Extractable proteome of human ankle articular cartilage from untreated osteochondral explants [1-209 of 628]

Osteochondral plugs from normal talar cartilage of adult organ donors were cultured for three weeks without treatment. Afterwards the cartilage was separated from the bone and its proteins were extracted for analysis. This shows what the cartilage contains at the end of culture, under the conditions of this ex vivo injury model.

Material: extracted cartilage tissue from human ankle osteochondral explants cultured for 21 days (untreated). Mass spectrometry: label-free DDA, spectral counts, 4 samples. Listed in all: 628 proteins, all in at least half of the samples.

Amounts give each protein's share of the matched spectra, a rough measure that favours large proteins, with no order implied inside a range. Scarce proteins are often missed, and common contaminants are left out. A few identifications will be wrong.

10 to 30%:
ACAN

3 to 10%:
BGN
CLU
COMP
HAPLN1
PRELP

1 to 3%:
CILP
COL6A3
DCN
FMOD
FN1
LUM
PLA2G2A
THBS1
VIM

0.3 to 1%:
ACTB
ANG
ANXA1
ANXA2
ANXA5
ASPN
CHAD
CILP2
COL2A1
COL6A1
CRISPLD1
EDIL3
ENO1
FGFBP2
GAPDH
GSN
HSP90B1
HSPA5
HSPG2
HTRA1
LMNA
LYZ
MATN3
MATN4
MFGE8
OGN
P4HB
PGK1
PKM
SRPX2

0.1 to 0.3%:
A2M
ABI3BP
AK1
ALB
ALDOA
ANGPTL2
ANXA4
ANXA6
APOD
ATP5F1A
ATP5F1B
CALR
CCDC80
CLEC11A
CLEC3A
CNMD
COL11A2
COL12A1
COL1A1
COL6A2
CRYAB
DPYSL2
ECRG4
EEF1A1
F13A1
FRZB
GANAB
GDF10
GSTP1
H1-4
H2BC5
H4C1
HBB
HNRNPA2B1
HSP90AA1
HSP90AB1
HSPA1A
HSPA8
HSPA9
HSPB1
HSPD1
IDH1
LDHA
LGALS3
MDH2
MGP
MSN
PCOLCE2
PDIA3
PDIA4
PDIA6
PEBP1
PGAM1
PPIA
PPIB
PRDX1
PRDX6
PRG4
PYGB
RNASE4
RPL4
SCIN
SERPINE2
SERPINH1
SLPI
SOD1
SOD2
SOD3
STK26
TIMP3
TKT
TNFRSF11B
TPI1
TUBA1B
TUBB
UGP2
VCP
VIT
YWHAZ

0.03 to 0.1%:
ACTN4
AHNAK
AKR1A1
ALDOC
APCS
ASS1
C3
CALU
CAPG
CBR1
CFL1
CHRDL2
COL11A1
COL1A2
COL9A1
CTSD
DPYSL3
EEF1D
EEF2
EIF4A1
ERP29
FABP5
FKBP10
FSCN1
FTL
GOT2
GSTO1
H1-0
H2AC7
H3-3A
HBA1
HEXB
HHIPL2
HNRNPA1
HNRNPC
HNRNPK
HSPE1
HTRA3
IGFBP5
ITIH6
LDHB
LGALS1
LRP1
NME1
NPM1
OMD
P4HA1
PAPSS2
PARK7
PCOLCE
PFN1
PHB2
PRDX2
PRDX4
RACK1
RAN
RCN3
RPL17
RPL18
RPL6
RPL7A
RPLP0
RPLP2
RPS16
RPS19
RPS25
RPS3
RPSA2
S100A1
S100A13
SELENBP1
SERPINA1
SMOC2
SPP1
TALDO1
TXN
TXNDC5
UBA1
UBA52
UGDH
VCAN
VCL
VDAC1
VTN
WDR1

Aggrecan ranks first, followed by the small leucine-rich proteoglycans biglycan and prolargin, then COMP, hyaluronan link protein and the proteoglycans decorin and fibromodulin, a typical hyaline cartilage profile. Type II collagen, the main structural protein of cartilage, ranks well below these, probably because cross-linked collagen fibrils extract poorly. The list covers only the soluble, extractable part of the tissue.